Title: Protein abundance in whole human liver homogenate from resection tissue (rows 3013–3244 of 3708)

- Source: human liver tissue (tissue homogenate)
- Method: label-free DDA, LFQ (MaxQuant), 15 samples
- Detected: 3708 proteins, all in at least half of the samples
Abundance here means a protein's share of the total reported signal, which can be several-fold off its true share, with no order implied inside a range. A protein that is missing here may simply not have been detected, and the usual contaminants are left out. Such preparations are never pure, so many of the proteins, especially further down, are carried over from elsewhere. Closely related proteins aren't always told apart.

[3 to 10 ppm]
- ABCF3
- ABLIM1
- AGO2
- AGPAT1
- AHSP
- ALG1
- ALKBH7
- AP1S1
- APIP
- APOL1
- AQP11
- ARFGAP3
- ARGLU1
- ARHGEF1
- ARMCX3
- ATG3
- ATP13A1
- ATP6V1D
- BAIAP2
- BOLA2
- BRI3BP
- BST1
- C7
- CA3
- CA5A
- CC2D1A
- CCAR1
- CD276
- CDK5
- CELF1
- CHMP1B
- CHMP6
- CHN2
- CHTOP
- CIAO3
- CLCC1
- CLNS1A
- CLPTM1L
- COA4
- COMMD10
- COMMD3
- COMMD4
- COPG2
- CRADD
- CRELD2
- CRTAP
- CSNK1A1
- CSTF2
- CTPS2
- CYGB
- DCTD
- DCTN4
- DDX18
- DDX21
- DHODH
- DHRS11
- DMAC1
- DMAC2L
- DNAJC5
- DPY30
- DRG2
- DYNLRB1
- EIF2AK2
- ELMO1
- ELP2
- ELP3
- EMC10
- ENDOG
- ENG
- ENY2
- ERMP1
- ETNPPL
- EXOSC4
- F5
- FABP4
- FAM210A
- FAM98C
- FBLL1
- FBXL8
- FBXO6
- FCGR3A/FCGR3B
- G6PC1
- GABARAPL1/GABARAP
- GNB4
- GNG2
- GOSR2
- GRAMD4
- GUK1
- H2AC21
- HEATR3
- HIGD1A
- HIGD2A
- HINT3
- HSPA4L
- IFI16
- IFI35
- IFT25
- IGLV3-19
- IGSF8
- INSR
- IPO8
- IQSEC1
- ITGAV
- KBTBD11
- KCTD21
- LARP1
- LMAN2L
- LSM12
- LY75/CD302
- LYN
- MACROH2A2
- MAN2B2
- MBNL1
- METAP1
- METTL26
- MGAT2
- MICOS10
- MIEN1
- MRPL17
- MRPL37
- MRPS16
- MRPS25
- MST1
- MT-ATP8
- MXRA7
- MYO7A
- NAT2
- NDUFAF4
- NDUFAF7
- NHP2
- NOP2
- NPTN
- NRDC
- NUBP1
- NUDCD2
- NUDT19
- NUDT8
- NUMB
- NUP62
- NUP88
- OARD1
- OAS2
- OMA1
- OTULIN
- OXNAD1
- PAFAH2
- PCDH1
- PDCD10
- PECAM1
- PFN2
- PGGT1B
- PIN1
- PIP4K2C
- PLEK
- PLEKHA7
- PLIN5
- PPME1
- PPP2R1B
- PRPF31
- PRPF40A
- PSME3
- PSME4
- PTBP3
- PTGIS
- PXDN
- QTRT1
- RANBP3
- RAP2B
- RBM25
- RDH13
- RHOT1
- RNASET2
- RNF123
- RNF40
- RNPS1
- RP2
- RRAGC/RRAGD
- RTKN
- SCAMP3
- SCRN3
- SDCBP
- SERINC1
- SERPINA7
- SF3B4
- SF3B5
- SFXN3
- SH3BGRL2
- SH3GL1
- SLC25A16
- SLC44A1
- SLC67A1
- SLC6A12
- SLC7A2
- SMARCA2
- SMU1
- SNAP23
- SNAPIN
- SNRPB2
- SNX17
- SNX4
- SP100
- SRM
- SRP19
- SRSF4
- STK24
- STX7
- STX8
- TAB1
- TBCD
- TCIRG1
- TEX264
- THUMPD1
- TJP3
- TM9SF1
- TM9SF4
- TMX2
- TOM1L1
- TRAPPC5
- TUBA1C
- UGT2A1
- VAMP8
- VPS13A
- VPS26C
- WASF2
- WASHC2C
- WBP11
- WDR91
- XPNPEP2
- YKT6
- YTHDF3
- ZNF207
- ZNF326